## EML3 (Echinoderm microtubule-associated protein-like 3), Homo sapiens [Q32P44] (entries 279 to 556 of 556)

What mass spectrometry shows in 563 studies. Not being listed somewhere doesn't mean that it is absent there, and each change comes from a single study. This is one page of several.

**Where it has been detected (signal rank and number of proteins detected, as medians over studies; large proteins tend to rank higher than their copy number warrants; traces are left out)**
• Hs 578T cells [#3200 of 5800 (1 study)]
• Merkel cell carcinoma xenograft tumor (Homo sapiens with Mus musculus) [#4300 of 11000 (1 study)]
• EA.hy926 cells [#3700 of 7900 (2 studies, 3100 to 4400)]
• brainstem [#2700 of 4000 (1 study)]
• aortic valve [#2600 of 3800 (1 study)]
• A549 cells [#3800 of 8000 (10 studies, middle half 3400 to 4400)]
• DAOY cells [#3500 of 7000 (1 study)]
• pancreatic islets [#3200 of 5800 (2 studies, 3100 to 3400)]
• THP-1 cells [#3300 of 6100 (7 studies, 1800 to 3800)]
• HMC3 cells [#3800 of 8200 (1 study)]
• JeKo-1 cells [#3200 of 5500 (1 study)]
• HEK293A cells [#2800 of 4400 (1 study)]
• AMO-1 cells [#3100 of 5300 (1 study)]
• MDA-MB-231 cells [#3400 of 6400 (13 studies, middle half 2900 to 3900)]
• lung tumor [#3500 of 6600 (3 studies, 1700 to 3800)]
• CD8+ CAR-T cells [#3500 of 6400 (1 study)]
• liver spheroids [#3300 of 5900 (1 study)]
• sperm [#3600 of 6800 (2 studies, 2800 to 4400)]
• metastatic pancreatic ductal adenocarcinoma tumor [#3600 of 7000 (1 study)]
• SW480 cells [#3800 of 7400 (6 studies, 2100 to 5400)]
• ovarian tumor [#3800 of 7300 (3 studies, 2400 to 3800)]
• OECM-1 cells [#3600 of 6700 (1 study)]
• HEK293 Flp-In cells [#4100 of 8400 (1 study)]
• 1BR3-hTERT cells [#3800 of 7400 (1 study)]
• medulloblastoma [#3900 of 7700 (2 studies, 3700 to 4100)]
• HAP1 cells [#3800 of 7400 (6 studies, 2200 to 5000)]
• H1299 cells [#3900 of 7500 (2 studies, 3500 to 4300)]
• LX-2 cells [#3800 of 7300 (2 studies, 3800 to 3900)]
• CD34+ bone marrow cells [#2900 of 4100 (1 study)]
• iPSC-derived macrophages [#3800 of 7200 (2 studies, 2600 to 5000)]
• carotid atherosclerotic plaque [#3000 of 4400 (1 study)]
• HPNE cells [#3200 of 4900 (1 study)]
• ML-2 cells [#3400 of 5800 (1 study)]
• skin tumor [#3600 of 6500 (1 study)]
• SU.86.86 cells [#4000 of 7900 (1 study)]
• ES-2 cells [#3200 of 4800 (1 study)]
• OVSAHO cells [#3200 of 5000 (1 study)]
• SIG-M5 cells [#3500 of 5800 (1 study)]
• IMR-90 cells [#3900 of 7500 (1 study)]
• PANC-1 cells [#4000 of 7800 (3 studies, 3400 to 5000)]
• skin organoid epidermis [#3800 of 7100 (1 study)]
• MOLT-4 cells [#3200 of 5000 (1 study)]
• SK-MEL-147 cells [#4100 of 8000 (1 study)]
• CD4+ CAR-T cells [#3300 of 5100 (1 study)]
• HEK293T cells [#4100 of 8000 (8 studies, middle half 4000 to 4700)]
• NCI-H2030 cells [#3700 of 6200 (1 study)]
• SNU-387 cells [#3700 of 6300 (2 studies, 3300 to 4200)]
• SW620 cells [#3900 of 6800 (3 studies, 2900 to 4300)]
• HFF-1 cells (Homo sapiens with Human betaherpesvirus 5) [#3400 of 5100 (1 study)]
• colorectal tumor [#4300 of 8000 (2 studies, 3800 to 4700)]
• aortic smooth muscle cells [#3400 of 5300 (1 study)]
• A375R cells [#3600 of 5600 (1 study)]
• DKFZ-BT40 cells [#3600 of 5600 (1 study)]
• bladder cancer cell lines [#3300 of 4900 (1 study)]
• LPS141 cells [#3900 of 6600 (1 study)]
• A549 cells (Homo sapiens with Influenza A virus) [#4500 of 8800 (2 studies, 4400 to 4600)]
• Flp-In 293 cells [#4200 of 7700 (1 study)]
• DKFZ-BT66 cells [#3700 of 5700 (1 study)]
• HEL cells [#3600 of 5500 (1 study)]
• WM239A cells [#4100 of 7200 (1 study)]
• Panc 10.05 cells [#3600 of 5500 (1 study)]
• astrocytes [#3600 of 5600 (1 study)]
• A-498 cells [#4200 of 7400 (1 study)]
• HepG2 cells [#4400 of 8000 (4 studies, 2400 to 5300)]
• MFM223 and MDA-MB-231 cells [#4100 of 6900 (1 study)]
• A431 cells [#4400 of 7900 (3 studies, 3100 to 4900)]
• SNU-423 cells [#4000 of 6600 (1 study)]
• hESC-derived organoids [#4200 of 7200 (1 study)]
• DU145 cells [#3800 of 6000 (1 study)]
• cholangiocytes [#4300 of 7500 (1 study)]
• SH-SY5Y cells [#4400 of 8000 (10 studies, middle half 3500 to 5000)]
• Jurkat cells [#4300 of 7500 (9 studies, middle half 3000 to 4600)]
• Ishikawa cells [#4100 of 6800 (1 study)]
• KURAMOCHI cells [#3500 of 5100 (1 study)]
• SK-N-BE(2) cells [#4300 of 7600 (1 study)]
• 22Rv1 cells [#4300 of 7300 (1 study)]
• Hep3B2.1-7 cells [#4000 of 6600 (1 study)]
• colorectal cancer organoids [#3900 of 6200 (1 study)]
• MEL202 R625G-DEG cells [#4500 of 7900 (1 study)]
• prostate cancer organoids [#4200 of 7100 (1 study)]
• A2780 cells [#4400 of 7600 (2 studies, 4200 to 4600)]
• embryonic stem cells [#4900 of 9300 (2 studies, 4000 to 5900)]
• LNCaP cells [#4200 of 6500 (4 studies, 3300 to 4800)]
• astrocytes (Homo sapiens with Severe acute respiratory syndrome coronavirus 2) [#3800 of 5600 (1 study)]
• anterior lens capsule [#3800 of 5500 (1 study)]
• Huh7 cells [#4400 of 7200 (3 studies, 4000 to 4800)]
• prostate cancer cells [#5100 of 9600 (1 study)]
• jejunal enteroids [#4300 of 6700 (1 study)]
• NCI-H1975 cells [#4700 of 7900 (1 study)]
• U251 cells [#4300 of 6600 (2 studies, 3200 to 5400)]
• urothelial cells [#4600 of 7500 (1 study)]
• urothelial cells (Homo sapiens with BK polyomavirus) [#4600 of 7500 (1 study)]
• colon goblet cells [#4400 of 6800 (1 study)]
• HEK293 cells [#4900 of 8500 (8 studies, middle half 4200 to 5500)]
• K029A cells [#4300 of 6600 (1 study)]
• DLD-1 cells [#5200 of 9300 (2 studies, 4400 to 6000)]
• colon organoids [#4700 of 7500 (1 study)]
• transplanted colon organoids [#4400 of 6700 (1 study)]
• SKOV3-IP1 cells [#4300 of 6300 (1 study)]
• VCaP cells [#4600 of 7100 (1 study)]
• proximal tubular epithelial cells [#4400 of 6400 (1 study)]
• cervical squamous cell carcinoma cells [#4400 of 6300 (1 study)]
• Ewing sarcoma cells [#4700 of 7300 (1 study)]
• SK-MEL-2 cells [#4500 of 6600 (1 study)]
• LNCaP AI cells [#4500 of 6700 (1 study)]
• BLM cells [#4900 of 7700 (1 study)]
• iPSC-derived astrocytes (Homo sapiens with JC polyomavirus) [#4800 of 7600 (1 study)]
• induced pluripotent stem cells [#4900 of 7800 (3 studies, 3500 to 6600)]
• SEM cells [#5100 of 8100 (1 study)]
• T-ALL cells [#4900 of 7500 (1 study)]
• patient-derived tumoroids [#4600 of 6600 (1 study)]
• EBC-1 cells [#4800 of 7100 (1 study)]
• cultured breast cell line [#4800 of 6900 (1 study)]
• MIA PaCa-2 cells [#4800 of 7000 (3 studies, 4100 to 5900)]
• HMy2.C1R cells [#5100 of 7700 (1 study)]
• KYSE-270 cells [#5300 of 8300 (1 study)]
• prefrontal cortex [#5500 of 8500 (1 study)]
• trophectoderm-like cells [#5700 of 8600 (1 study)]
• NCI-H660 cells [#6000 of 9500 (1 study)]
• KCNR cells [#6000 of 8700 (1 study)]
• iPSC-derived cardiomyocytes [#7100 of 11000 (1 study)]

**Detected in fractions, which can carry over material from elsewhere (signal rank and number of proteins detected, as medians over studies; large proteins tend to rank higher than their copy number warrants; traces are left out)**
• HL-60 cells, nucleus [#550 of 1900 (1 study)]
• K562 cells, NP-40-soluble fraction [#1500 of 5400 (1 study)]
• engineered vascular tissue, ECM-enriched extract (guanidine) [#2200 of 7800 (1 study)]

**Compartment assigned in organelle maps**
• nucleus [U2OS cells, CFBE41o- cells]
• cytosol, including cytoskeleton [HCC827 cells, NCI-H322 cells, U251 cells]

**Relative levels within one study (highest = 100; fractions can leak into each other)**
• HCC70 cells 100, MCF7 cells 81, SK-BR-3 cells 76, BT-549 cells 73, down to HCC1569 cells 57
• T47D cells 100, MCF7 cells 82, HCC1419 cells 75, MDA-MB-157 cells 69, down to HCC1143 cells 56
• liver sinusoidal endothelial cells 100, Kupffer cells 59, hepatic stellate cells 36, hepatocytes 4
• foreskin fibroblasts 100, embryoid bodies 43, induced pluripotent stem cells 30
• RKO cells 100, HT-29 cells 79, induced pluripotent stem cells 34
• foreskin fibroblasts 100, embryoid bodies 59, embryonic stem cells 50
• foreskin fibroblasts 100, embryoid bodies 60, embryonic stem cells 43
• ME-1 cells 100, MM1 cells 97, SKM-1 cells 92, MV4-11 cells 77, down to NB4 cells 14
• A375 cells 100, G-361 cells 55, SH-4 cells 54, RPMI-7951 cells 52, down to SK-MEL-1 cells 40
• TALL-104 cells 100, ALL-PO cells 81, COG-LL-355h cells 72, COG-LL-356h cells 69, down to REH cells 35
• TT cells 100, SU.86.86 cells 39, KYSE-270 cells 17, COR-L24 cells 13
• HUVEC 100, iPSC-derived endothelial cells 82, induced pluripotent stem cells 15
• K562 cells 100, MCF7 cells 98, SK-MEL-147 cells 80, A431 cells 71, down to Jurkat cells 40
• AsPC-1 cells 100, HPAC cells 52, SW1990 cells 42, PANC-1 cells 37, down to MIA PaCa-2 cells 19

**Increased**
• human Calu-3 cells; SARS-CoV-2 infection (24 h) vs mock: 1.6× (n=3)
• human neocortex-derived neuroepithelial stem cell cultures; 60 days of differentiation vs undifferentiated stem cells: 1.8× (n=3)
• human neocortex-derived neuroepithelial stem cell cultures; 90 days of differentiation vs undifferentiated stem cells: 1.5× (n=3)
• human neocortex-derived neuroepithelial stem cell cultures; 120 days of differentiation vs undifferentiated stem cells: 1.7× (n=2)
• embryoid bodies differentiated from human hi12 iPSCs vs human hi12 induced pluripotent stem cells; embryoid bodies vs iPSCs: 1.4× (n=3)
• embryoid bodies differentiated from human HS980 embryonic stem cells vs human HS980 embryonic stem cells; embryoid body differentiation vs undifferentiated stem cells: 1.4× (n=3)
• human HEK293 cells; MFN2 knockout vs wild type: 1.5× (n=5)
• human HEK293 cells; COX6B1 knockout vs wild type: 1.9× (n=3)
• human HEK293 cells; ATP5F1B knockout vs wild type: 1.9× (n=3)
• human HMC3 microglial cells; narciclasine (24 h) vs DMSO: 3.6× (n=3)
• human iPSC-derived endothelial cells vs human induced pluripotent stem cells; iPSC-derived endothelial cells (day 21) vs undifferentiated iPSCs: 5.7× (n=3)
• human Ff-I01 iPSCs differentiated into hepatocyte-like cells in 2D culture; day 4 of differentiation vs day 0 iPSCs: 1.9× (n=2)
• human K562 cells with SNORD127 gene inactivated; PMA vs untreated, in SNORD127-inactivated cells: 1.6× (n=3)
• culture medium of human kidney PDGFRβ+ mesenchymal cells; TGF-β1 (48 h) vs untreated: 1.9× (n=3)
• human LNCaP cells grown in charcoal-stripped serum medium; 10 nM R1881 vs ethanol vehicle: 1.8× (n=3)
• human MDA-MB-231 triple-negative breast cancer cells; radioresistant vs parental (radiosensitive): 1.6× (n=3)
• pancreatic cells differentiated in vitro from human embryonic stem cell line HUES8; day 59 duct-like organoids vs day 13 pancreatic progenitors: 1.7× (n=3)
• human PC3 prostate cancer cells vs human RWPE-1 benign prostate epithelial cells; PC3 prostate cancer cells vs benign RWPE-1 cells, both in MEM: 1.9× (n=3)
• human ReNcell neural stem cells differentiated into neurons; day 3 vs day 0 of neuronal induction, 2D culture: 1.5× (n=2)
• human ReNcell neural stem cells differentiated into neurons; day 8 vs day 0 of neuronal induction, 2D culture: 1.4× (n=2)
• human SEM B-cell acute lymphoblastic leukemia cells carrying an auxin-inducible degron on CTCF; CTCF degradation by IAA (48 h) vs untreated: 1.3× (n=3)
• in vitro differentiated human SGBS adipocytes; 10 µM TBBPA vs DMSO (8 days): 1.5× (n=4)
• human SH-SY5Y neuroblastoma cells; heterozygous USP7 knockout vs wild type, undifferentiated: 1.6× (n=3)
• human SW620 colorectal adenocarcinoma cells vs human SW480 colorectal adenocarcinoma cells; SW620 vs SW480 cells: 1.6× (n=3)

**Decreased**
• human 22Rv1 prostate cancer cells vs human RWPE-1 benign prostate epithelial cells; 22Rv1 prostate cancer cells vs benign RWPE-1 cells, both in MEM: 1.6× (n=3)
• human A375 melanoma cells; CR-1-31-B (10 nM, 36 h) vs DMSO: 1.9× (n=4)
• primary B cells isolated from human peripheral blood and cultured; EBV infection (2 days) vs uninfected: 1.6× (n=3)
• primary B cells isolated from human peripheral blood and cultured; EBV infection (4 days) vs uninfected: 2× (n=3)
• primary B cells isolated from human peripheral blood and cultured; EBV infection (7 days) vs uninfected: 2.4× (n=3)
• primary B cells isolated from human peripheral blood and cultured; EBV infection (14 days) vs uninfected: 2.8× (n=3)
• primary B cells isolated from human peripheral blood and cultured; EBV infection (28 days) vs uninfected: 2.8× (n=3)
• surgically resected breast tissue from patients with triple-negative breast cancer; triple-negative breast tumor vs matched adjacent non-tumor tissue: 1.6× (n=9)
• microdissected parenchymal regions of pancreas from pancreatic ductal adenocarcinoma patients; neoplastic parenchyma vs histologically healthy acinar parenchyma: 2× (n=9)
• human HCT116 cells; indisulam (24 h) vs DMSO: 1.7× (n=6)
• human HEK293T cells; chronic heat stress 39 °C for 1 day vs 37 °C, wild type: 2.4× (n=3)
• human HEK293T cells; chronic heat stress 39 °C for 4 days vs 37 °C, wild type: 1.8× (n=3)
• human HEK293T cells; chronic heat stress 39 °C for 1 day vs 37 °C, Hsp90α knockout: 1.5× (n=3)
• human HEK293T cells; chronic heat stress 39 °C for 4 days vs 37 °C, Hsp90α knockout: 1.8× (n=3)
• human HFF-1 foreskin fibroblasts; HCMV infection (48 h) vs mock, in wild-type cells: 1.7× (n=4)
• human HFF-1 foreskin fibroblasts; HCMV infection (72 h) vs mock, in wild-type cells: 2.6× (n=4)
• human HFF-1 foreskin fibroblasts; HCMV infection (72 h) vs mock, in ZAP knockout cells: 1.6× (n=4)
• proliferative early-passage human IMR90 lung fibroblasts; DMAG-17 (3 days) vs untreated: 1.9× (n=3)
• H9 human embryonic stem cells differentiating into induced neurons by NGN2 induction; day 8 vs day 0 of neuronal differentiation: 1.3× (n=2)
• H9 human embryonic stem cells differentiating into induced neurons by NGN2 induction; day 10 vs day 0 of neuronal differentiation: 1.5× (n=2)
• H9 human embryonic stem cells differentiating into induced neurons by NGN2 induction; day 12 vs day 0 of neuronal differentiation: 1.5× (n=2)
• human iPSC-derived cells carrying doxycycline-inducible NGN2, cultured feeder-free; day 7 of neuronal induction vs undifferentiated iPSCs: 1.8× (n=3)
• human iPSC-derived cells carrying doxycycline-inducible NGN2, cultured feeder-free; day 14 of neuronal induction vs undifferentiated iPSCs: 2.3× (n=3)
• human induced pluripotent stem cells 201B7 vs human dermal fibroblasts HDF1388 in culture; iPSC 201B7 vs parental dermal fibroblasts: 4.6× (n=3)
• human Ff-I01 iPSCs differentiated into hepatocyte-like cells in 2D culture; day 13 of differentiation vs day 0 iPSCs: 1.6× (n=3)
• immortalized human KM155C25 skeletal muscle satellite cells; differentiation day 3 (72 h) vs proliferating myoblasts (day -1): 1.4× (n=3)
• immortalized human KM155C25 skeletal muscle satellite cells; differentiation day 4 (96 h) vs proliferating myoblasts (day -1): 1.5× (n=3)
• human MCF7 breast cancer cells; tamoxifen-resistant (TAMR) vs parental, both serum-starved and unstimulated: 1.6× (n=3)
• human MCF7 breast cancer cells; tamoxifen-resistant (TAMR) cells with 4-hydroxytamoxifen vs parental cells in normal medium: 1.9× (n=3)
• primary human myotubes differentiated in culture from skeletal muscle myoblasts in serum-free medium; IGF1 supplementation vs none, day 3 of differentiation: 1.5× (n=4)
• primary human myotubes differentiated in culture from skeletal muscle myoblasts in serum-free medium; IGF1 supplementation vs none, day 5 of differentiation: 4.4× (n=4)
• primary human myotubes differentiated in culture from skeletal muscle myoblasts in serum-free medium; day 10 vs day 1 of differentiation, with IGF1: 2.2× (n=4)
• human PANC-1 pancreatic cancer cells; RMC-7977 (168 h) vs DMSO: 1.7× (n=3)
• human PaTu-8902 pancreatic cancer cells; 500 nM brequinar (7 days) vs DMSO: 1.8× (n=3)
• human PaTu-8902 pancreatic cancer cells; 5 uM brequinar (7 days) vs DMSO: 1.6× (n=3)
• human PSN1 pancreatic cancer cells; JNJ-64619178 plus indisulam (96 h) vs DMSO: 1.6× (n=8)
• human ReNcell neural stem cells differentiated into neurons; day 8 vs day 0 of neuronal induction, 3D culture: 1.4× (n=2)
• human ReNcell neural stem cells differentiated into neurons; day 18 vs day 0 of neuronal induction, 3D culture: 1.9× (n=2)
• human RPE1 cells arrested in G1 with palbociclib; enlarged cells vs contact-inhibited cells, both in palbociclib for 6 days: 1.4× (n=3)
• human SH-SY5Y neuroblastoma cells; differentiated vs undifferentiated, wild type: 1.9× (n=3)
• chromatin fraction of human U2OS cells; H2O2 (60 min) vs untreated: 1.7× (n=4)

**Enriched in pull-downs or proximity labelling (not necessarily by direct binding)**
• anti-FLAG pull-downs from human HaCaT keratinocytes expressing FLAG-tagged dengue virus envelope protein; wild-type envelope pull-down vs control pull-down: quantified only in HaCaT WT E (n=3)
• anti-FLAG pull-downs from human HEK293T cells; Flag-YTHDC1 pull-down vs empty vector pull-down: 3.9× (n=3)
• centrosome-bait immunoprecipitates from iPSC-derived human neural stem cells (day 15); CDK5RAP2 pull-down vs no-antibody control, DMSO-treated: quantified only in CDK5RAP2 DMSO (n=4)

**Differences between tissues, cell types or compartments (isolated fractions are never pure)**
• Homo sapiens CD4+ T cells; nucleus vs cytosol, resting cells: 2.4× lower (n=3)
• Homo sapiens CD4+ T cells; membrane/organelle fraction vs cytosol, resting cells: 3.2× lower (n=3)
• Homo sapiens; fibroblasts vs iPSCs: 3.3× higher (n=3)
• Homo sapiens; foreskin fibroblasts vs H9 embryonic stem cells: 2× higher (n=3)
• Homo sapiens; foreskin fibroblasts vs HS980 embryonic stem cells: 2.3× higher (n=3)
• Homo sapiens; immortalized HCMEC/D3 cells vs primary HBMVEC: 1.7× lower (n=3)
• Homo sapiens; HCT116 vs HCT15 cells, both with BSA vehicle: 4.1× higher (n=6)
• Homo sapiens HEK293F cells; nuclear fraction vs cytoplasmic fraction: quantified only in cytoplasm input (n=4)
• Homo sapiens; hepatic stellate cells vs hepatocytes: 8.9× higher (n=3)
• Homo sapiens; HepG2 cells vs PH5CH hepatocytes: 1.7× lower (n=3)
• Homo sapiens; HT-29 cells vs iPSCs: 2.4× higher (n=3)
• Homo sapiens; HUVECs vs iPSCs: 6.9× higher (n=3)
• Homo sapiens; liver sinusoidal endothelial cells vs hepatocytes: 24× higher (n=3)
• human neural stem cells; nucleus vs whole cell input: 1.8× higher (n=4)
• human neural stem cells; nucleus vs cytosol: 1.9× higher (n=4)
• Homo sapiens; RKO cells vs iPSCs: 2.9× higher (n=3)
• Homo sapiens; fibroblast-like synoviocytes vs mesenchymal stromal cells: 1.7× higher (n=5)

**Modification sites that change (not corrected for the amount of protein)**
• S156 phosphorylation (Q32P44): human NCI-H358 lung cancer cells; MRTX1257 (24 h) vs DMSO: 2.5× lower (n=4)
• S156 phosphorylation (Q32P44): human NCI-H358 lung cancer cells; MRTX1257 (72 h) vs DMSO: 1.3× lower (n=4)
• S156 phosphorylation (Q32P44): human foreskin fibroblast HFF-1 cells; monkeypox virus infection (24 h) vs mock: quantified only in MPXV 24 h (n=5)
• S156 phosphorylation (Q32P44): human pancreatic ductal adenocarcinoma cells; copanlisib plus subasumstat (24 h) vs vehicle control (24 h): 1.9× higher (n=3)
• S156 phosphorylation (Q32P44): human RPE1 epithelial cells; DYRK1B-SFB overexpression (doxycycline, 36 h) vs DYRK1B control line: 1.4× higher (n=2)
• S156 phosphorylation (Q32P44): human SW837 colorectal cancer cells; MRTX1257 (72 h) vs DMSO: 1.3× higher (n=4)
• S161 phosphorylation (Q32P44): human NCI-H358 lung cancer cells; MRTX1257 (24 h) vs DMSO: 1.9× higher (n=4)
• S161 phosphorylation (Q32P44): human NCI-H358 lung cancer cells; MRTX1257 (72 h) vs DMSO: 1.5× higher (n=4)
• S161 phosphorylation (Q32P44): human PANC-1 pancreatic carcinoma cells; vvDD-IL2 vaccinia virus infection vs mock: 1.7× lower (n=4)
• S176 phosphorylation (Q32P44): human HaCaT cells; 10% serum (10 min) vs untreated: 1.8× higher (n=4)
• S176 phosphorylation (Q32P44): human Jurkat T cells; activation for 6 h vs unstimulated: 2.3× lower (n=3)
• S176 phosphorylation (Q32P44): human Jurkat T cells; activation for 18 h vs unstimulated: 1.6× higher (n=3)
• S176 phosphorylation (Q32P44): human OVCAR5 ovarian cancer cells; cisplatin for 24 h vs untreated, V5 control cells: 2.4× lower (n=4)
• S176 phosphorylation (Q32P44): human OVCAR5 ovarian cancer cells; cisplatin for 24 h vs untreated, V5-CT45 cells: 3.3× lower (n=4)
• S176 phosphorylation (Q32P44): human RPE1 epithelial cells; DYRK1B-SFB overexpression (doxycycline, 36 h) vs DYRK1B control line: 2.4× higher (n=2)
• S176 phosphorylation (Q32P44): differentiated human SGBS adipocytes at day 12; 2 µM rosiglitazone vs solvent control: quantified only in rosiglitazone (n=4)
• S176 phosphorylation (Q32P44): differentiated human SGBS adipocytes at day 12 vs human SGBS preadipocytes; differentiated adipocytes (solvent) vs preadipocytes: quantified only in preadipocytes (n=4)
• S176 phosphorylation (Q32P44): human pluripotent stem cells differentiating into cerebral organoids; 8 days vs 0 min of differentiation: 1.4× higher (n=4)
• S176 phosphorylation (Q32P44): human T24 bladder cancer cells; hypoxia and glucose deprivation vs normoxia and glucose-replete: 3.2× lower (n=3)
• S176 phosphorylation (Q32P44): human U251 glioblastoma cells carrying doxycycline-inducible shRNA; DYRK1A knockdown (doxycycline 72 h) vs same cells without doxycycline: 1.9× lower (n=4)
• S177 phosphorylation (Q32P44): human pluripotent stem cells differentiating into cerebral organoids; 8 days vs 0 min of differentiation: 1.6× higher (n=4)
• S197 phosphorylation (Q32P44): human BL-2 Burkitt lymphoma cells; 30 min anti-IgM stimulation vs unstimulated, both with DMSO solvent: 1.6× higher (n=2)
• S197 phosphorylation (Q32P44): washed blood platelets from healthy adult volunteers; CRP-XL (10 µg/ml, 5 min) vs resting: 1.6× higher (n=5)
• S197 phosphorylation (Q32P44): human retinal pigment epithelial cells; USP7 inhibitor (2 h) vs untreated: 1.7× higher (n=3)
• S197 phosphorylation (Q32P44): human retinal pigment epithelial cells; USP7 inhibitor (4 h) vs untreated: 2.1× higher (n=2)
• S197 phosphorylation (Q32P44): human retinal pigment epithelial cells; okadaic acid vs untreated: 3.3× higher (n=3)
• S198 phosphorylation (Q32P44): human BT-474 cells; 10% serum (10 min) vs untreated: 1.8× higher (n=4)
• S198 phosphorylation (Q32P44): human cardiac myocytes (HCM) in culture; 10% serum (10 min) vs untreated: 2.2× higher (n=4)
• S198 phosphorylation (Q32P44): human D425 medulloblastoma cells; bFGF (50 ng/ml, 5 min) vs PBS, both with Prostetin pretreatment: 1.3× higher (n=3)
• S198 phosphorylation (Q32P44): human DLD-1 cells; 10% serum (10 min) vs untreated: 1.9× higher (n=4)
• S198 phosphorylation (Q32P44): human HCT116 cells; Salmonella infection (30 min) vs uninfected: 2.5× lower (n=3)
• S198 phosphorylation (Q32P44): human HCT116 cells; Salmonella infection (2 h) vs uninfected: 2.7× lower (n=3)
• S198 phosphorylation (Q32P44): human foreskin fibroblast HFF-1 cells; monkeypox virus infection (24 h) vs mock: 3.6× higher (n=5)
• S198 phosphorylation (Q32P44): human ML-1 cells; 10% serum (10 min) vs untreated: 2× higher (n=4)
• S887 phosphorylation (Q32P44): washed blood platelets from healthy adult volunteers; CRP-XL (10 µg/ml, 5 min) vs resting: 1.4× higher (n=5)
• S889 phosphorylation (Q32P44): human BL-2 Burkitt lymphoma cells; 30 min anti-IgM stimulation vs unstimulated, both with DMSO solvent: 1.4× higher (n=2)
• S889 phosphorylation (Q32P44): washed blood platelets from healthy adult volunteers; CRP-XL (10 µg/ml, 5 min) vs resting: 1.8× higher (n=5)
• S889 phosphorylation (Q32P44): human retinal pigment epithelial cells; USP7 inhibitor (4 h) vs untreated: 1.5× lower (n=2)
• S889 phosphorylation (Q32P44): human retinal pigment epithelial cells; okadaic acid vs untreated: 1.4× lower (n=3)
• S889 phosphorylation (Q32P44): human RPE-1 retinal pigment epithelial cells; DYRK1A(WT)-SFB overexpression vs parental: 1.5× higher (n=4)
• S889 phosphorylation (Q32P44): human RPE-1 retinal pigment epithelial cells; kinase-dead DYRK1A(K188R)-SFB vs wild-type DYRK1A-SFB overexpression: 1.7× lower (n=4)
• S893 phosphorylation (Q32P44): human cardiac myocytes (HCM) in culture; 10% serum (10 min) vs untreated: 4.2× lower (n=4)
• S893 phosphorylation (Q32P44): human ML-1 cells; 10% serum (10 min) vs untreated: 54× lower (n=4)
• T881 phosphorylation (Q32P44): washed blood platelets from healthy adult volunteers; CRP-XL (10 µg/ml, 5 min) vs resting: 1.5× lower (n=5)
• T881 phosphorylation (Q32P44): human cardiac myocytes (HCM) in culture; 10% serum (10 min) vs untreated: 3.2× higher (n=4)
• T881 phosphorylation (Q32P44): human coronary artery endothelial cells in culture; VEGFA (5 min) vs untreated: 2.3× higher (n=4)
• T881 phosphorylation (Q32P44): human coronary artery endothelial cells in culture; VEGFA (15 min) vs untreated: 7.1× higher (n=4)
• T881 phosphorylation (Q32P44): human DLD-1 cells; 10% serum (10 min) vs untreated: 1.5× higher (n=4)
• T881 phosphorylation (Q32P44): human ML-1 cells; 10% serum (10 min) vs untreated: 1.7× higher (n=4)
• T881 phosphorylation (Q32P44): human retinal pigment epithelial cells; USP7 inhibitor (2 h) vs untreated: 1.6× higher (n=3)
• T881 phosphorylation (Q32P44): human retinal pigment epithelial cells; USP7 inhibitor (4 h) vs untreated: 1.6× higher (n=2)
• T881 phosphorylation (Q32P44): human RPE1 epithelial cells; DYRK1B-SFB overexpression (doxycycline, 36 h) vs DYRK1B control line: 1.7× higher (n=2)
• T881 phosphorylation (Q32P44): human SW-480 colorectal adenocarcinoma cells; LB-100 (4 µM, 12 h) vs untreated: 2.1× higher (n=4)